**1-acylglycerol-3-phosphate O-acyltransferase 5 (AGPAT5), Bos taurus**

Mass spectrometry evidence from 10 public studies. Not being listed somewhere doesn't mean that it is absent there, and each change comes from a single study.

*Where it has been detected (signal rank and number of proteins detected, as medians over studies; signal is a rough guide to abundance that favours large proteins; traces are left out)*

- myoblasts  #830 of 4800 (1 study)
- embryo  #520 of 1700 (1 study)
- 8-12 cell embryo  #590 of 1600 (1 study)
- 4-6 cell embryo  #640 of 1600 (1 study)
- blastocyst  #940 of 2200 (2 studies, 550 to 1300)
- sperm  #850 of 1700 (3 studies, 650 to 870)
- arcuate nucleus  #1800 of 4300 (1 study)
- rumen epithelium  #2000 of 3000 (1 study)

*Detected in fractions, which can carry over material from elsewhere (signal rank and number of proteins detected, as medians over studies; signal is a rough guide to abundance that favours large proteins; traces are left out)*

- heart, mitochondria  #620 of 3500 (1 study)